K7EQZ3 (Kunitz-type protease inhibitor 2), Homo sapiens

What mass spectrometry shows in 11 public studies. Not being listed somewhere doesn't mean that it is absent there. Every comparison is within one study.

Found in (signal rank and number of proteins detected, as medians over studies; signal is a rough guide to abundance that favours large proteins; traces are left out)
* OVCAR-3 cells | no. 1300 of 2100 (1 study)
* NCI-H1568 cells | no. 3100 of 7200 (1 study)
* N/TERT keratinocytes | no. 2700 of 4700 (1 study)
* HaCaT cells | no. 3600 of 8400 (1 study)
* MCF7 cells | no. 4200 of 8400 (2 studies, 3700 to 4700)
* PC-3 cells | no. 4000 of 7500 (1 study)
* EBC-1 cells | no. 4400 of 7100 (1 study)
* LM2 cells | no. 4600 of 7400 (1 study)
* urothelial cells | no. 4900 of 7500 (1 study)
* urothelial cells (Homo sapiens with BK polyomavirus) | no. 5100 of 7500 (1 study)

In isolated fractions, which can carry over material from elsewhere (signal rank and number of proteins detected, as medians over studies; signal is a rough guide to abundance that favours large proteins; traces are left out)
* UL3 cells, acid-soluble proteins | no. 39 of 340 (1 study)

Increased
* human high-grade serous ovarian cancer cells; MEK inhibitor (72 h) vs DMSO: 1.6x (n=3)

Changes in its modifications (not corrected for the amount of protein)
* S97 phosphorylation (K7EQZ3): human pluripotent stem cells differentiating into cerebral organoids; 1 day vs 0 min of differentiation: 1.4x lower (n=4)
* S97 phosphorylation (K7EQZ3): human pluripotent stem cells differentiating into cerebral organoids; 4 days vs 0 min of differentiation: 3.1x lower (n=4)
* S97 phosphorylation (K7EQZ3): human pluripotent stem cells differentiating into cerebral organoids; 8 days vs 0 min of differentiation: 3.4x lower (n=4)